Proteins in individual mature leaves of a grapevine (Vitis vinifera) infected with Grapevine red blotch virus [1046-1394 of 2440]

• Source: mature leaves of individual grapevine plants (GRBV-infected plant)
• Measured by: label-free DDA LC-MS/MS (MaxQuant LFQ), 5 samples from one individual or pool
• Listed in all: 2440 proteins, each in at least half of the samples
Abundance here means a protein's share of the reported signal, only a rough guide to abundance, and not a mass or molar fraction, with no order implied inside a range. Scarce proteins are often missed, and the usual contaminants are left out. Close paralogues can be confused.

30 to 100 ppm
symbol,description
accD,"Acetyl-coenzyme A carboxylase carboxyl transferase subunit beta, chloroplastic"
HT8,Hexose transporter
ndhA,"NAD(P)H-quinone oxidoreductase subunit 1, chloroplastic"
ndhI,"NAD(P)H-quinone oxidoreductase subunit I, chloroplastic"
OPR3,12-oxophytodienoate reductase 3 protein
PFP-BETA,Pyrophosphate--fructose 6-phosphate 1-phosphotransferase subunit beta
pVvSPDS,spermidine synthase
rps11,Small ribosomal subunit protein uS11c
VGT1,Major facilitator superfamily (MFS) profile domain-containing protein
VITISV_002057,phosphoribosylformylglycinamidine cyclo-ligase
VITISV_002784,Enoyl reductase (ER) domain-containing protein
VITISV_006537,DUF7148 domain-containing protein
VITISV_012725,RNA-polymerase II-associated protein 3-like C-terminal domain-containing protein
VITISV_013807,MI domain-containing protein
VITISV_018906,Glycine-rich protein 2
VITISV_020008,"Protein CHUP1, chloroplastic"
VITISV_020300,UDP-glucose 6-dehydrogenase
VITISV_021756,PCI domain-containing protein
VITISV_029752,O-fucosyltransferase family protein
VITISV_031633,Ycf54-like protein
VITISV_035042,Heme-binding protein 2
VITISV_036125,Mce/MlaD domain-containing protein
VITISV_038571,NAP1-related protein 2
VITISV_040069,UDP-glycosyltransferase 83A1
VIT_00s0373g00040,malate dehydrogenase
VIT_00s0612g00020,Mitochondrial pyruvate carrier
VIT_00s0838g00020,Small ribosomal subunit protein uS5 C-terminal domain-containing protein
VIT_00s1506g00010,Ras-related protein RABB1c
VIT_01s0011g00730,"Alpha-1,4 glucan phosphorylase"
VIT_01s0011g01800,Inositol-1-monophosphatase
VIT_01s0011g03410,Ubiquitin receptor RAD23
VIT_01s0011g04910,Carboxypeptidase
VIT_01s0026g01630,2-oxoadipate dioxygenase/decarboxylase
VIT_01s0244g00030,Acyl carrier protein
VIT_02s0025g01410,Long-chain-fatty-acid--CoA ligase
VIT_02s0025g03970,30S ribosomal protein S1
VIT_02s0025g04580,3-hydroxy-3-methylglutaryl coenzyme A synthase
VIT_03s0017g00640,"Dicarboxylate transporter 2.1, chloroplastic"
VIT_03s0017g01350,40S ribosomal protein S6
VIT_03s0038g02130,Uncharacterized protein
VIT_03s0038g03050,F-box domain-containing protein
VIT_03s0038g04270,STI1/HOP DP domain-containing protein
VIT_03s0063g00130,40S ribosomal protein S16
VIT_04s0008g00490,Profilin
VIT_04s0008g00810,Mitochondrial ATP synthase subunit G protein
VIT_04s0008g01690,Nitrilase/cyanide hydratase and apolipoprotein N-acyltransferase family protein
VIT_04s0008g03620,ER membrane protein complex subunit 1
VIT_04s0023g00600,Isopentenyl diphosphate isomerase II(IPI2)
VIT_04s0023g03820,"3-dehydroquinate synthase, chloroplastic"
VIT_05s0029g01200,methionine--tRNA ligase
VIT_05s0049g00180,Delta(3)-Delta(2)-enoyl-CoA isomerase
VIT_05s0049g01790,Large ribosomal subunit protein uL14
VIT_05s0051g00650,Probable voltage-gated potassium channel subunit beta
VIT_05s0051g00830,dihydroxy-acid dehydratase
VIT_05s0077g01940,Acyl-CoA dehydrogenase IBR3
VIT_05s0124g00360,non-specific protein-tyrosine kinase
VIT_06s0004g01240,Peroxidase
VIT_06s0004g03000,glutaminase
VIT_06s0004g04060,Glutelin type-D 1
VIT_06s0004g04930,Oxysterol-binding protein-related protein 3C
VIT_06s0004g08220,26S proteasome regulatory subunit 6B homolog
VIT_07s0005g04750,"Succinate dehydrogenase subunit 6, mitochondrial"
VIT_07s0031g01190,MICOS complex subunit MIC60
VIT_07s0031g01330,alanine--glyoxylate transaminase
VIT_07s0129g00320,Formamidase
VIT_07s0129g00620,Metal transporter Nramp3
VIT_08s0007g03130,Small nuclear ribonucleoprotein G
VIT_08s0007g06150,60S ribosomal protein L6
VIT_08s0007g06890,60S ribosomal protein L21-1
VIT_08s0007g07260,Tubulin alpha chain
VIT_08s0040g00670,4-alpha-glucanotransferase
VIT_08s0040g02420,40S ribosomal protein S23
VIT_08s0040g02470,inorganic diphosphatase
VIT_08s0040g03100,glutathione transferase
VIT_08s0056g00620,V-type proton ATPase subunit E
VIT_08s0056g00710,HIT domain-containing protein
VIT_09s0002g01040,Subtilisin-like protease SBT1.4
VIT_09s0002g02330,Uncharacterized protein
VIT_09s0002g03390,Phosphotransferase
VIT_09s0002g08480,Probable quinone oxidoreductase
VIT_09s0096g00090,Heat shock 70 kDa protein 17
VIT_10s0042g00800,26S proteasome non-ATPase regulatory subunit 1 homolog
VIT_11s0016g00830,Methylthioribose-1-phosphate isomerase
VIT_11s0016g02990,arginine--tRNA ligase
VIT_11s0052g00030,K Homology domain-containing protein
VIT_11s0103g00120,phenylalanine--tRNA ligase
VIT_12s0028g00260,phosphoribosylamine--glycine ligase
VIT_12s0028g03200,Aminotransferase class I/classII large domain-containing protein
VIT_12s0028g03780,Riboflavin synthase
VIT_12s0034g01140,Basic blue protein
VIT_12s0035g00280,Transmembrane 9 superfamily member
VIT_12s0035g01840,Cullin-associated NEDD8-dissociated protein 1
VIT_12s0057g00940,Glucose-6-phosphate 1-dehydrogenase
VIT_12s0057g01000,Transmembrane protein
VIT_12s0057g01270,AMP-dependent synthetase/ligase domain-containing protein
VIT_12s0134g00060,Uncharacterized protein
VIT_13s0019g00250,Large ribosomal subunit protein uL23 N-terminal domain-containing protein
VIT_13s0019g00320,PsbP C-terminal domain-containing protein
VIT_13s0019g02360,Delta-1-pyrroline-5-carboxylate synthase
VIT_13s0067g03210,ABC1 atypical kinase-like domain-containing protein
VIT_14s0066g01900,"Ferredoxin-thioredoxin reductase, catalytic chain"
VIT_14s0066g02380,Protein transport protein SEC13-like B
VIT_14s0068g01030,"Cytochrome b-c1 complex subunit Rieske, mitochondrial"
VIT_14s0083g00110,allene-oxide cyclase
VIT_14s0128g00320,Amidase domain-containing protein
VIT_14s0171g00270,COP9 signalosome complex subunit 3
VIT_15s0021g00480,Dynamin-related protein 1E
VIT_15s0021g01420,Hyaluronan/mRNA-binding protein domain-containing protein
VIT_15s0021g01760,Palmitoyl-protein thioesterase 1
VIT_15s0046g02300,Cysteine synthase
VIT_16s0050g00610,60S ribosomal protein L36
VIT_16s0098g00850,Caffeic acid 3-O-methyltransferase
VIT_16s0098g01280,Rhodanese domain-containing protein
VIT_17s0000g00290,Alpha-mannosidase
VIT_17s0000g01690,argininosuccinate synthase
VIT_17s0000g04690,DNA-directed RNA polymerase
VIT_17s0000g09870,MI domain-containing protein
VIT_18s0001g06850,Peroxidase
VIT_18s0001g07810,HECT-type E3 ubiquitin transferase
VIT_18s0072g00120,"Light-harvesting complex-like protein OHP2, chloroplastic"
VIT_18s0089g01390,"Ycf3-interacting protein 1, chloroplastic"
VIT_18s0122g00890,Dolichyl-diphosphooligosaccharide--protein glycosyltransferase subunit 1
VIT_19s0014g00980,folate gamma-glutamyl hydrolase
VIT_19s0014g03160,NADPH-protochlorophyllide oxidoreductase
VIT_19s0027g00500,Obg-like ATPase 1
VIT_19s0090g01760,NADH-ubiquinone oxidoreductase 21kDa subunit N-terminal domain-containing protein

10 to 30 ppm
gene_name,protein
A2SXS2,Uricase
Aox2,Ubiquinol oxidase
CHI,Chalcone-flavonone isomerase family protein
CTr8,Copper transporter
EIF6,Eukaryotic translation initiation factor 6
F3H,"Naringenin,2-oxoglutarate 3-dioxygenase"
METK2,S-adenosylmethionine synthase 2
ndhF,"NAD(P)H-quinone oxidoreductase subunit 5, chloroplastic"
Q6YH15,3-phosphoshikimate 1-carboxyvinyltransferase
Q9S944,"Vacuolar invertase 1, GIN1"
rps4,Small ribosomal subunit protein uS4c
Rps5,Uncharacterized protein
TIC214,Protein TIC 214
VITISV_000937,Uncharacterized protein
VITISV_002662,DNA/RNA-binding protein Alba-like domain-containing protein
VITISV_002973,Nucleoside phosphorylase domain-containing protein
VITISV_004513,Coatomer subunit beta
VITISV_004804,Transmembrane 9 superfamily member
VITISV_005100,PDZ domain-containing protein
VITISV_006813,Clp R domain-containing protein
VITISV_007348,fructose-bisphosphatase
VITISV_009897,4-hydroxy-4-methyl-2-oxoglutarate aldolase
VITISV_010789,Rhodanese domain-containing protein
VITISV_011749,60S ribosomal protein L17-2
VITISV_012293,Kinesin motor domain-containing protein
VITISV_014431,Ras-related protein RHN1
VITISV_014803,Indeterminate(ID)-domain 5
VITISV_016426,Acetylornithine deacetylase
VITISV_016566,NADH:ubiquinone reductase (non-electrogenic)
VITISV_023376,HMG box domain-containing protein
VITISV_024553,Integrase catalytic domain-containing protein
VITISV_024563,Sucrose synthase
VITISV_026281,"Magnesium transporter MRS2-11, chloroplastic"
VITISV_026424,PsbP C-terminal domain-containing protein
VITISV_026634,"Reactive Intermediate Deaminase A, chloroplastic"
VITISV_028305,Translocase of chloroplast
VITISV_029502,proline--tRNA ligase
VITISV_036609,Dienelactone hydrolase domain-containing protein
VITISV_039450,UspA domain-containing protein
VITISV_040668,Peptidase M16C associated domain-containing protein
VITISV_043311,MIF4G domain-containing protein
VITISV_043507,STI1 domain-containing protein
VIT_00s0174g00190,Large ribosomal subunit protein uL18 C-terminal eukaryotes domain-containing protein
VIT_00s0229g00020,asparagine--tRNA ligase
VIT_00s0250g00020,Dual specificity protein phosphatase 4
VIT_00s0337g00060,40S ribosomal protein S8
VIT_00s0499g00030,Acyl-[acyl-carrier-protein] desaturase
VIT_00s0533g00020,FAD-binding domain-containing protein
VIT_00s0551g00010,3-isopropylmalate dehydratase
VIT_00s0868g00010,Glabrous enhancer-binding protein-like DBD domain-containing protein
VIT_00s2377g00010,Uncharacterized protein
VIT_01s0011g00560,Plasma membrane-associated cation-binding protein 1
VIT_01s0011g00680,40S ribosomal protein S19-3
VIT_01s0011g01460,MGS-like domain-containing protein
VIT_01s0011g01820,KOW domain-containing protein
VIT_01s0011g01900,GST C-terminal domain-containing protein
VIT_01s0011g02180,RRM domain-containing protein
VIT_01s0011g03200,GDT1 family protein
VIT_01s0011g03450,Alpha-xylosidase 1
VIT_01s0011g05360,HMG-Y-related protein A
VIT_01s0026g00610,NLR family CARD domain-containing protein 3
VIT_01s0127g00590,protein-disulfide reductase
VIT_02s0012g00560,Tobamovirus multiplication protein 2A
VIT_02s0012g01330,Arf-GAP domain-containing protein
VIT_02s0012g02160,"Glycerol-3-phosphate acyltransferase, chloroplastic"
VIT_02s0025g03530,"Glutamate--cysteine ligase, chloroplastic"
VIT_02s0025g04560,Amine oxidase
VIT_02s0033g00270,Isoflavone reductase-like
VIT_02s0154g00080,Monocopper oxidase-like protein SKU5
VIT_03s0017g02360,ABC1-like kinase
VIT_03s0038g00290,V-type proton ATPase subunit a
VIT_03s0063g02300,ATP-dependent Clp protease proteolytic subunit
VIT_03s0088g00710,SCP domain-containing protein
VIT_03s0180g00010,Cysteine protease
VIT_04s0008g00450,Uncharacterized protein
VIT_04s0008g00820,K Homology domain-containing protein
VIT_04s0008g00830,NADH:ubiquinone oxidoreductase-like 20kDa subunit domain-containing protein
VIT_04s0008g03050,acetylglutamate kinase
VIT_04s0008g04690,AAA+ ATPase domain-containing protein
VIT_04s0008g06220,Small ribosomal subunit protein uS17 N-terminal domain-containing protein
VIT_04s0008g06540,Eukaryotic translation initiation factor 5A
VIT_04s0008g06770,MI domain-containing protein
VIT_04s0008g06880,ER membrane protein complex subunit 4
VIT_04s0008g07020,Rieske domain-containing protein
VIT_04s0023g00830,Calreticulin
VIT_04s0023g01900,AAA+ ATPase domain-containing protein
VIT_04s0023g03620,26S proteasome non-ATPase regulatory subunit 4 homolog
VIT_04s0043g00380,LOW protein: ammonium transporter 1-like protein
VIT_05s0020g00720,non-specific serine/threonine protein kinase
VIT_05s0020g00880,5'-nucleotidase domain-containing protein 4
VIT_05s0020g01550,isoleucine--tRNA ligase
VIT_05s0020g01980,Acyl carrier protein
VIT_05s0020g04600,"Photosynthetic NDH subunit of subcomplex B 5, chloroplastic"
VIT_05s0020g04800,H15 domain-containing protein
VIT_05s0051g00440,GDT1 family protein
VIT_05s0062g00830,S1 motif domain-containing protein
VIT_05s0077g00410,Stress-response A/B barrel domain-containing protein
VIT_05s0077g01430,Importin subunit alpha
VIT_05s0077g02070,Large ribosomal subunit protein uL15/eL18 domain-containing protein
VIT_05s0094g00420,peptidylprolyl isomerase
VIT_05s0094g00990,Glycosyltransferase
VIT_05s0094g01110,ACT domain-containing protein
VIT_06s0004g00830,Serine/threonine-protein phosphatase
VIT_06s0004g01180,Peroxidase
VIT_06s0004g06170,Thylakoid soluble phosphoprotein TSP9
VIT_06s0004g07380,Malonyl-CoA:ACP transacylase (MAT) domain-containing protein
VIT_06s0009g03780,NAD(P)-binding domain-containing protein
VIT_06s0061g00460,Lactoylglutathione lyase
VIT_06s0080g00280,"Probable sodium/metabolite cotransporter BASS4, chloroplastic"
VIT_07s0005g03980,RRM domain-containing protein
VIT_07s0005g04760,Carbohydrate kinase PfkB domain-containing protein
VIT_07s0005g06290,Cytochrome b5 heme-binding domain-containing protein
VIT_07s0005g06490,60S ribosomal protein L13a-4
VIT_07s0031g00680,red chlorophyll catabolite reductase
VIT_07s0104g00410,Dienelactone hydrolase domain-containing protein
VIT_07s0141g00250,CG-1 domain-containing protein
VIT_08s0007g03620,60S acidic ribosomal protein P2B
VIT_08s0007g05550,Mitochondrial fission 1 protein
VIT_08s0040g00920,glutathione transferase
VIT_08s0040g02540,diaminopimelate epimerase
VIT_08s0105g00490,Glutaredoxin domain-containing protein
VIT_08s0217g00020,ERBB-3 BINDING PROTEIN 1
VIT_09s0002g02400,PRA1 family protein
VIT_09s0002g03200,Complex III subunit II
VIT_09s0002g03250,Profilin
VIT_09s0002g04220,Ras-related protein Rab7
VIT_09s0002g04830,RanBD1 domain-containing protein
VIT_09s0002g06980,PIFI-like Ig-like domain-containing protein
VIT_09s0002g07210,Chaperone protein DnaJ
VIT_09s0018g00400,DUF1995 domain-containing protein
VIT_09s0018g02110,O-fucosyltransferase family protein
VIT_09s0054g00930,7-dehydrocholesterol reductase
VIT_09s0054g01770,"Protein HIGH CHLOROPHYLL FLUORESCENCE PHENOTYPE 173, chloroplastic"
VIT_10s0003g03860,K Homology domain-containing protein
VIT_10s0003g04540,Cationic amino acid transporter C-terminal domain-containing protein
VIT_10s0003g05630,Coatomer subunit epsilon
VIT_11s0016g00020,Eukaryotic translation initiation factor 5A
VIT_11s0016g01870,Acetyltransferase component of pyruvate dehydrogenase complex
VIT_11s0016g02350,Methyltransferase type 11 domain-containing protein
VIT_11s0016g04250,"Fe-S cluster assembly factor HCF101, chloroplastic"
VIT_11s0016g04570,Putative inactive receptor kinase
VIT_11s0037g00340,Homoserine kinase
VIT_11s0052g00660,Glucose-6-phosphate 1-epimerase
VIT_11s0065g00170,SBP-type domain-containing protein
VIT_11s0118g00670,Large ribosomal subunit protein eL14 domain-containing protein
VIT_11s0118g00720,SNU114 homolog
VIT_12s0028g01100,NADP-dependent oxidoreductase domain-containing protein
VIT_12s0028g02660,Acyl-coenzyme A oxidase
VIT_12s0034g01180,Plastid lipid-associated protein/fibrillin conserved domain-containing protein
VIT_12s0035g01780,NADPH-dependent pterin aldehyde reductase
VIT_12s0035g02110,Glutathione transferase
VIT_12s0057g00670,Uncharacterized protein
VIT_12s0059g02150,Aconitate hydratase
VIT_12s0142g00420,HMA domain-containing protein
VIT_13s0019g00840,UDP-glucuronate decarboxylase
VIT_13s0019g02350,Mitochondrial glycoprotein
VIT_13s0019g03860,"ATP synthase subunit d, mitochondrial"
VIT_13s0019g04590,ArsA/GET3 Anion-transporting ATPase-like domain-containing protein
VIT_13s0047g01050,valine--tRNA ligase
VIT_13s0067g02700,40S ribosomal protein S26
VIT_13s0067g02950,Macro domain-containing protein
VIT_13s0106g00350,GDSL esterase/lipase
VIT_14s0030g01740,Zeta-carotene desaturase
VIT_14s0060g01230,"Lon protease homolog, mitochondrial"
VIT_14s0060g01630,Eukaryotic translation initiation factor 3 subunit A
VIT_14s0068g00220,Eukaryotic translation initiation factor 3 subunit M
VIT_14s0068g01370,Translocon-associated protein subunit beta
VIT_14s0068g02030,Mitochondrial import receptor subunit TOM20
VIT_14s0108g00870,malate dehydrogenase
VIT_14s0171g00310,Histone-lysine N-methyltransferase setd3
VIT_14s0171g00490,Glucose-6-phosphate 1-dehydrogenase
VIT_15s0021g02050,Phosphoglycerate mutase-like protein 1
VIT_15s0046g02270,Uncharacterized protein
VIT_15s0046g03520,Phosphomannomutase
VIT_15s0046g03590,Short-chain dehydrogenase/reductase
VIT_15s0048g01410,Synaptotagmin-5
VIT_15s0048g02080,SRP54-type proteins GTP-binding domain-containing protein
VIT_16s0022g00640,BAG family molecular chaperone regulator 7
VIT_16s0039g01410,Methyltransferase type 11 domain-containing protein
VIT_16s0050g00080,Remorin
VIT_16s0050g00870,C2 domain-containing protein
VIT_16s0050g01490,Uncharacterized protein
VIT_16s0098g00290,glutamate synthase (NADH)
VIT_16s0098g00610,SAM domain-containing protein
VIT_16s0098g00830,NAC-A/B domain-containing protein
VIT_16s0098g00940,Sigma 54 modulation/S30EA ribosomal protein C-terminal domain-containing protein
VIT_16s0100g00370,valine--tRNA ligase
VIT_16s0100g01210,SIS domain-containing protein
VIT_17s0000g01200,CBS domain-containing protein CBSCBSPB1
VIT_17s0000g01640,Myb-like domain-containing protein
VIT_17s0000g01740,Putative aspartyl aminopeptidase
VIT_17s0000g01840,3-oxoacyl-[acyl-carrier-protein] reductase
VIT_17s0000g02520,Uncharacterized protein
VIT_17s0000g02910,Microbial collagenase
VIT_17s0000g07450,glycerophosphodiester phosphodiesterase
VIT_17s0000g08520,Pantothenate kinase 2
VIT_17s0000g08840,"Trans-2-enoyl-CoA reductase, mitochondrial"
VIT_17s0000g10250,26S proteasome regulatory subunit RPN7
VIT_17s0053g00680,Protein argonaute 1
VIT_17s0053g00700,Sucrose synthase
VIT_18s0001g03660,ACT domain-containing protein
VIT_18s0001g06590,"RNA-binding protein CP33, chloroplastic"
VIT_18s0001g07960,Serine hydroxymethyltransferase
VIT_18s0001g09570,NADP-dependent oxidoreductase domain-containing protein
VIT_18s0001g10800,Alpha/beta hydrolase fold-3 domain-containing protein
VIT_18s0001g11750,Small ribosomal subunit protein uS9c
VIT_18s0001g12780,ornithine carbamoyltransferase
VIT_18s0001g12850,50S ribosomal protein L31
VIT_18s0089g00350,dynamin GTPase
VIT_18s0122g00010,Peroxisomal nicotinamide adenine dinucleotide carrier
VIT_18s0166g00300,"Histidinol dehydrogenase, chloroplastic"
VIT_19s0014g00550,TOM1-like protein 1
VIT_19s0014g01330,Uroporphyrinogen decarboxylase
VIT_19s0014g01420,14-3-3 domain-containing protein
VIT_19s0014g01550,MORF/ORRM1/DAG-like MORF domain-containing protein
VIT_19s0014g01570,RRM domain-containing protein
VIT_19s0014g01710,EF-hand domain-containing protein
VIT_19s0014g03350,Peptidyl-prolyl cis-trans isomerase CYP38-like PsbQ-like domain-containing protein
VIT_19s0014g05310,Protein transport protein Sec24-like
VIT_19s0015g01400,DNA damage-inducible protein 1
VIT_19s0015g01950,COP9 signalosome complex subunit 6
VIT_19s0090g00810,Glutamine amidotransferase domain-containing protein
ycf4,Photosystem I assembly protein Ycf4